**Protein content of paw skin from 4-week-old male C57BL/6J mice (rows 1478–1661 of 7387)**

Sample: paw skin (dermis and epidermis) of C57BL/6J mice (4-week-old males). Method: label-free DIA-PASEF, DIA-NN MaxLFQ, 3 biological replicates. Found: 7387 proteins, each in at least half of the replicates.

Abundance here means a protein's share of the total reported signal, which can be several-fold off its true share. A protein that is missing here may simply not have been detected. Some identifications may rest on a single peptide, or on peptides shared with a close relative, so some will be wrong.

| gene | accession | name | abundance (ppm) | seen in |
| --- | --- | --- | --- | --- |
| Lama4 | P97927 | Laminin subunit alpha-4 | 92 | 3/3 |
| Nmt1 | O70310 | Glycylpeptide N-tetradecanoyltransferase 1 | 92 | 3/3 |
| Naxe | Q8K4Z3 | NAD(P)H-hydrate epimerase | 92 | 3/3 |
| Dync1li2 | Q6PDL0 | Cytoplasmic dynein 1 light intermediate chain 2 | 92 | 3/3 |
| Ctbp1/Ctbp2 | O88712 | C-terminal-binding protein 1 | 92 | 3/3 |
| Ubap2l | Q80X50 | Ubiquitin-associated protein 2-like | 91 | 3/3 |
| Tomm40 | Q9QYA2 | Mitochondrial import receptor subunit TOM40 homolog | 91 | 3/3 |
| Smc1a | Q9CU62 | Structural maintenance of chromosomes protein 1A | 91 | 3/3 |
| Cars1 | Q9ER72 | Cysteine--tRNA ligase, cytoplasmic | 91 | 3/3 |
| Decr1 | Q9CQ62 | 2,4-dienoyl-CoA reductase [(3E)-enoyl-CoA-producing], mitochondrial | 91 | 3/3 |
| Ddx19a | Q61655 | ATP-dependent RNA helicase DDX19A | 91 | 3/3 |
| Plaa | P27612 | Phospholipase A-2-activating protein | 91 | 3/3 |
| Rer1 | Q9CQU3 | Protein RER1 | 91 | 3/3 |
| Mars1 | Q68FL6 | Methionine--tRNA ligase, cytoplasmic | 91 | 3/3 |
| Ttll12 | Q3UDE2 | Tubulin--tyrosine ligase-like protein 12 | 91 | 3/3 |
| Cox6c | Q9CPQ1 | Cytochrome c oxidase subunit 6C | 90 | 3/3 |
| Gps1 | Q99LD4 | COP9 signalosome complex subunit 1 | 90 | 3/3 |
| Efhd2 | Q9D8Y0 | EF-hand domain-containing protein D2 | 90 | 3/3 |
| Plgrkt | Q9D3P8 | Plasminogen receptor (KT) | 90 | 3/3 |
| Actg2 | P63268 | Actin, gamma-enteric smooth muscle | 90 | 2/3 |
| Rbbp7 | Q60973 | Histone-binding protein RBBP7 | 90 | 3/3 |
| Ssrp1 | Q08943 | FACT complex subunit SSRP1 | 90 | 3/3 |
| Atp6v1d | P57746 | V-type proton ATPase subunit D | 90 | 3/3 |
| Tnpo1/Tnpo2 | Q8BFY9 | Transportin-1 | 90 | 3/3 |
| Sf3a1 | Q8K4Z5 | Splicing factor 3A subunit 1 | 90 | 3/3 |
| Srp68 | Q8BMA6 | Signal recognition particle subunit SRP68 | 90 | 3/3 |
| Pdxdc1 | Q99K01 | Pyridoxal-dependent decarboxylase domain-containing protein 1 | 90 | 3/3 |
| Lmnb2 | P21619 | Lamin-B2 | 90 | 3/3 |
| Stmn2 | P55821 | Stathmin-2 | 89 | 3/3 |
| Strn | O55106 | Striatin | 89 | 3/3 |
| Hbb-y | P02104 | Hemoglobin subunit epsilon-Y2 | 89 | 3/3 |
| Fkbp11 | Q9D1M7 | Peptidyl-prolyl cis-trans isomerase FKBP11 | 89 | 3/3 |
| Emc1 | Q8C7X2 | ER membrane protein complex subunit 1 | 89 | 3/3 |
| Cdipt | Q8VDP6 | CDP-diacylglycerol--inositol 3-phosphatidyltransferase | 89 | 3/3 |
| Nploc4 | P60670 | Nuclear protein localization protein 4 homolog | 89 | 3/3 |
| Gstm3 | P19639 | Glutathione S-transferase Mu 3 | 89 | 3/3 |
| Clic3 | Q9D7P7 | Chloride intracellular channel protein 3 | 89 | 3/3 |
| Cops2 | P61202 | COP9 signalosome complex subunit 2 | 89 | 3/3 |
| Tut7 | Q5BLK4 | Terminal uridylyltransferase 7 | 88 | 3/3 |
| Nit2 | Q9JHW2 | Omega-amidase NIT2 | 88 | 3/3 |
| Pdxk | Q8K183 | Pyridoxal kinase | 88 | 3/3 |
| Bpifc | Q8C186 | BPI fold-containing family C protein | 88 | 3/3 |
| Alox5ap | P30355 | Arachidonate 5-lipoxygenase-activating protein | 88 | 3/3 |
| Hmgb3 | O54879 | High mobility group protein B3 | 88 | 3/3 |
| Pak1/Pak2/Pak3 | O88643 | Serine/threonine-protein kinase PAK 1 | 88 | 3/3 |
| Mapk14 | P47811 | Mitogen-activated protein kinase 14 | 88 | 3/3 |
| Eloc | P83940 | Elongin-C | 88 | 3/3 |
| Actl6a | Q9Z2N8 | Actin-like protein 6A | 88 | 3/3 |
| Niban1 | Q3UW53 | Protein Niban 1 | 88 | 3/3 |
| Iars1 | Q8BU30 | Isoleucine--tRNA ligase, cytoplasmic | 87 | 3/3 |
| Gnas | Gnas |  | 87 | 3/3 |
| Aqp3 | Q8R2N1 | Aquaporin-3 | 87 | 3/3 |
| Prkaca/Prkacb | P05132 | cAMP-dependent protein kinase catalytic subunit alpha | 87 | 3/3 |
| Lgmn | O89017 | Legumain | 87 | 3/3 |
| Ckap5 | A2AGT5 | Cytoskeleton-associated protein 5 | 87 | 3/3 |
| Pgp | Q8CHP8 | Glycerol-3-phosphate phosphatase | 87 | 3/3 |
| Ak1 | Q9R0Y5 | Adenylate kinase isoenzyme 1 | 87 | 3/3 |
| Mesd | Q9ERE7 | LRP chaperone MESD | 87 | 3/3 |
| Psapl1 | Q8C1C1 | Proactivator polypeptide-like 1 | 87 | 3/3 |
| Trappc3 | O55013 | Trafficking protein particle complex subunit 3 | 86 | 3/3 |
| Map7d1 | A2AJI0 | MAP7 domain-containing protein 1 | 86 | 3/3 |
| Golga4 | Q91VW5 | Golgin subfamily A member 4 | 86 | 3/3 |
| Abhd14b | Q8VCR7 | Putative protein-lysine deacylase ABHD14B | 86 | 3/3 |
| Timm50 | Q9D880 | Mitochondrial import inner membrane translocase subunit TIM50 | 86 | 3/3 |
| Tsg101 | Q61187 | Tumor susceptibility gene 101 protein | 86 | 3/3 |
| Mtap | Q9CQ65 | S-methyl-5'-thioadenosine phosphorylase | 86 | 3/3 |
| Tppp | Q7TQD2 | Tubulin polymerization-promoting protein | 86 | 3/3 |
| Afm | O89020 | Afamin | 86 | 3/3 |
| Mtdh | Q80WJ7 | Protein LYRIC | 86 | 3/3 |
| Bcam | Q9R069 | Basal cell adhesion molecule | 86 | 3/3 |
| Memo1 | Q91VH6 | Protein MEMO1 | 86 | 3/3 |
| Gtpbp1 | O08582 | GTP-binding protein 1 | 86 | 3/3 |
| Arpin | Q9D0A3 | Arpin | 85 | 3/3 |
| Pdzk1ip1 | Q9CQH0 | PDZK1-interacting protein 1 | 85 | 3/3 |
| Ppm1a/Ppm1b | P49443 | Protein phosphatase 1A | 85 | 3/3 |
| Prkar1a | Q9DBC7 | cAMP-dependent protein kinase type I-alpha regulatory subunit | 85 | 3/3 |
| Pgm3 | Q9CYR6 | Phosphoacetylglucosamine mutase | 85 | 3/3 |
| Cfh | P06909 | Complement factor H | 85 | 3/3 |
| Ndufb8 | Q9D6J5 | NADH dehydrogenase [ubiquinone] 1 beta subcomplex subunit 8, mitochondrial | 85 | 3/3 |
| Cd63 | P41731 | CD63 antigen | 85 | 3/3 |
| Mbnl1/Mbnl2 | Q9JKP5 | Muscleblind-like protein 1 | 85 | 3/3 |
| Aldh16a1 | Q571I9 | Aldehyde dehydrogenase family 16 member A1 | 85 | 3/3 |
| Tom1l2 | Q5SRX1 | TOM1-like protein 2 | 85 | 3/3 |
| Thbs4 | Q9Z1T2 | Thrombospondin-4 | 85 | 3/3 |
| Ech1 | O35459 | Delta(3,5)-Delta(2,4)-dienoyl-CoA isomerase, mitochondrial | 85 | 3/3 |
| Tmx1 | Q8VBT0 | Thioredoxin-related transmembrane protein 1 | 84 | 3/3 |
| Fermt2 | Q8CIB5 | Fermitin family homolog 2 | 84 | 3/3 |
| Dnajb11 | Q99KV1 | DnaJ homolog subfamily B member 11 | 84 | 3/3 |
| Sar1b | Q9CQC9 | Small COPII coat GTPase SAR1B | 84 | 3/3 |
| Appl1 | Q8K3H0 | DCC-interacting protein 13-alpha | 84 | 3/3 |
| Dkc1 | Q9ESX5 | H/ACA ribonucleoprotein complex subunit DKC1 | 84 | 3/3 |
| Palld | Q9ET54 | Palladin | 84 | 3/3 |
| Tcerg1 | Q8CGF7 | Transcription elongation regulator 1 | 84 | 3/3 |
| Nae1 | Q8VBW6 | NEDD8-activating enzyme E1 regulatory subunit | 84 | 3/3 |
| Mgst3 | Q9CPU4 | Glutathione S-transferase 3, mitochondrial | 84 | 3/3 |
| Uap1l1 | Q3TW96 | UDP-N-acetylhexosamine pyrophosphorylase-like protein 1 | 84 | 3/3 |
| Usp9x | P70398 | Ubiquitin carboxyl-terminal hydrolase 9X | 84 | 3/3 |
| Hibadh | Q99L13 | 3-hydroxyisobutyrate dehydrogenase, mitochondrial | 84 | 3/3 |
| Lxn | P70202 | Latexin | 84 | 3/3 |
| Scfd1 | Q8BRF7 | Sec1 family domain-containing protein 1 | 83 | 3/3 |
| F2 | P19221 | Prothrombin | 83 | 3/3 |
| Ubtf | P25976 | Nucleolar transcription factor 1 | 83 | 3/3 |
| Myl9 | Q9CQ19 | Myosin regulatory light polypeptide 9 | 83 | 3/3 |
| Vps29 | Q9QZ88 | Vacuolar protein sorting-associated protein 29 | 83 | 3/3 |
| Cul3 | Q9JLV5 | Cullin-3 | 83 | 3/3 |
| Nckap1 | P28660 | Nck-associated protein 1 | 83 | 3/3 |
| Qsox1 | Q8BND5 | Sulfhydryl oxidase 1 | 83 | 3/3 |
| Ppp1r7 | Q3UM45 | Protein phosphatase 1 regulatory subunit 7 | 83 | 3/3 |
| Supt16h | Q920B9 | FACT complex subunit SPT16 | 83 | 3/3 |
| Adsl | P54822 | Adenylosuccinate lyase | 83 | 3/3 |
| Lims1 | Q99JW4 | LIM and senescent cell antigen-like-containing domain protein 1 | 83 | 3/3 |
| Hrg | Q9ESB3 | Histidine-rich glycoprotein | 83 | 3/3 |
| Rraga | Q80X95 | Ras-related GTP-binding protein A | 83 | 3/3 |
| Hgs | Q99LI8 | Hepatocyte growth factor-regulated tyrosine kinase substrate | 83 | 3/3 |
| Gss | P51855 | Glutathione synthetase | 82 | 3/3 |
| Top1 | Q04750 | DNA topoisomerase 1 | 82 | 3/3 |
| Hdac1/Hdac2 | O09106 | Histone deacetylase 1 | 82 | 3/3 |
| Znf185 | Q62394 | Zinc finger protein 185 | 82 | 3/3 |
| FAM120A | Q6A0A9 | Constitutive coactivator of PPAR-gamma-like protein 1 | 82 | 3/3 |
| Fundc2 | Q9D6K8 | FUN14 domain-containing protein 2 | 82 | 3/3 |
| Elovl4 | Q9EQC4 | Very long chain fatty acid elongase 4 | 82 | 3/3 |
| Rdh12 | Q8BYK4 | Retinol dehydrogenase 12 | 82 | 3/3 |
| Crebzf | Q91ZR3 | CREB/ATF bZIP transcription factor | 82 | 3/3 |
| Cd163 | Q2VLH6 | Scavenger receptor cysteine-rich type 1 protein M130 | 81 | 3/3 |
| Por | P37040 | NADPH--cytochrome P450 reductase | 81 | 3/3 |
| Cyria/Cyrib | Q8BHZ0 | CYFIP-related Rac1 interactor A | 81 | 3/3 |
| Txndc12 | Q9CQU0 | Thioredoxin domain-containing protein 12 | 81 | 3/3 |
| Kpna3/Kpna4 | O35344 | Importin subunit alpha-4 | 81 | 3/3 |
| Hsd17b7 | O88736 | 3-keto-steroid reductase/17-beta-hydroxysteroid dehydrogenase 7 | 81 | 3/3 |
| Slc16a1 | P53986 | Monocarboxylate transporter 1 | 81 | 3/3 |
| Gmppb | Q8BTZ7 | Mannose-1-phosphate guanylyltransferase catalytic subunit beta | 81 | 3/3 |
| Gls | D3Z7P3 | Glutaminase kidney isoform, mitochondrial | 81 | 3/3 |
| Pafah1b3 | Q61205 | Platelet-activating factor acetylhydrolase IB subunit alpha1 | 81 | 3/3 |
| Serping1 | P97290 | Plasma protease C1 inhibitor | 81 | 3/3 |
| Ndufb9 | Q9CQJ8 | NADH dehydrogenase [ubiquinone] 1 beta subcomplex subunit 9 | 81 | 3/3 |
| Sgpp1 | Q9JI99 | Sphingosine-1-phosphate phosphatase 1 | 81 | 3/3 |
| Papss1 | Q60967 | Bifunctional 3'-phosphoadenosine 5'-phosphosulfate synthase 1 | 81 | 3/3 |
| Tom1 | O88746 | Target of Myb1 membrane trafficking protein | 81 | 3/3 |
| Apool | Q78IK4 | MICOS complex subunit Mic27 | 81 | 3/3 |
| Ubxn1 | Q922Y1 | UBX domain-containing protein 1 | 81 | 3/3 |
| Ap1g1 | P22892 | AP-1 complex subunit gamma-1 | 80 | 3/3 |
| Atl1/Atl3 | Q8BH66 | Atlastin-1 | 80 | 3/3 |
| Itpa | Q9D892 | Inosine triphosphate pyrophosphatase | 80 | 3/3 |
| Hsd17b11 | Q9EQ06 | Estradiol 17-beta-dehydrogenase 11 | 80 | 3/3 |
| Enah | Q03173 | Protein enabled homolog | 80 | 3/3 |
| Coasy | Q9DBL7 | Bifunctional coenzyme A synthase | 80 | 3/3 |
| Cers4 | Q9D6J1 | Ceramide synthase 4 | 80 | 3/3 |
| Ncln | Q8VCM8 | BOS complex subunit NCLN | 80 | 3/3 |
| Acin1 | Q9JIX8 | Apoptotic chromatin condensation inducer in the nucleus | 80 | 3/3 |
| Nif3l1 | Q9EQ80 | NIF3-like protein 1 | 80 | 3/3 |
| Sntb2 | Q61235 | Beta-2-syntrophin | 80 | 3/3 |
| Bbox1 | Q924Y0 | Gamma-butyrobetaine dioxygenase | 79 | 3/3 |
| Hacd3 | Q8K2C9 | Very-long-chain (3R)-3-hydroxyacyl-CoA dehydratase 3 | 79 | 3/3 |
| Stt3b | Q3TDQ1 | Dolichyl-diphosphooligosaccharide--protein glycosyltransferase subunit STT3B | 79 | 3/3 |
| Gmfb/Gmfg | Q9CQI3 | Glia maturation factor beta | 79 | 3/3 |
| Pcmt1 | P23506 | Protein-L-isoaspartate(D-aspartate) O-methyltransferase | 79 | 3/3 |
| Aloxe3 | Q9WV07 | Hydroperoxide isomerase ALOXE3 | 79 | 3/3 |
| Chmp1b1 | Q99LU0 | Charged multivesicular body protein 1B1 | 79 | 3/3 |
| Prpf8 | Q99PV0 | Pre-mRNA-processing-splicing factor 8 | 79 | 3/3 |
| Lsm3 | P62311 | U6 snRNA-associated Sm-like protein LSm3 | 79 | 3/3 |
| Cept1 | Q8BGS7 | Choline/ethanolaminephosphotransferase 1 | 79 | 3/3 |
| Plpbp | Q9Z2Y8 | Pyridoxal phosphate homeostasis protein | 79 | 3/3 |
| Nrm | Q8VC65 | Nurim | 78 | 3/3 |
| Hspa4l | P48722 | Heat shock 70 kDa protein 4L | 78 | 3/3 |
| Rps27l | Q6ZWY3 | Small ribosomal subunit protein eS27-like | 78 | 3/3 |
| Serhl | Q9EPB5 | Serine hydrolase-like protein | 78 | 3/3 |
| Snrnp40 | Q6PE01 | U5 small nuclear ribonucleoprotein 40 kDa protein | 78 | 3/3 |
| Aoc3 | O70423 | Amine oxidase [copper-containing] 3 | 78 | 3/3 |
| Crk | Q64010 | Adapter molecule crk | 78 | 3/3 |
| Cyp2f2 | P33267 | Cytochrome P450 2F2 | 78 | 3/3 |
| Myo6 | Q64331 | Unconventional myosin-VI | 78 | 3/3 |
| Atp6v1f | Q9D1K2 | V-type proton ATPase subunit F | 78 | 3/3 |
| Akr1b8 | P45377 | Aldose reductase-related protein 2 | 78 | 3/3 |
| Snrpb2 | Q9CQI7 | U2 small nuclear ribonucleoprotein B'' | 78 | 3/3 |
| Gorasp2 | Q99JX3 | Golgi reassembly-stacking protein 2 | 78 | 3/3 |
| Ndufs8 | Q8K3J1 | NADH dehydrogenase [ubiquinone] iron-sulfur protein 8, mitochondrial | 78 | 3/3 |
| Fubp1/Khsrp | Q91WJ8 | Far upstream element-binding protein 1 | 78 | 3/3 |
| Abcd3 | P55096 | ATP-binding cassette sub-family D member 3 | 78 | 3/3 |
| Tpp2 | Q64514 | Tripeptidyl-peptidase 2 | 78 | 3/3 |
| Smurf1 | Q9CUN6 | E3 ubiquitin-protein ligase SMURF1 | 78 | 3/3 |
| Cad | B2RQC6 | Multifunctional protein CAD | 77 | 3/3 |
| Tra2b | P62996 | Transformer-2 protein homolog beta | 77 | 3/3 |
| Slc30a7 | Q9JKN1 | Zinc transporter 7 | 77 | 3/3 |
| Ipo5 | Q8BKC5 | Importin-5 | 77 | 3/3 |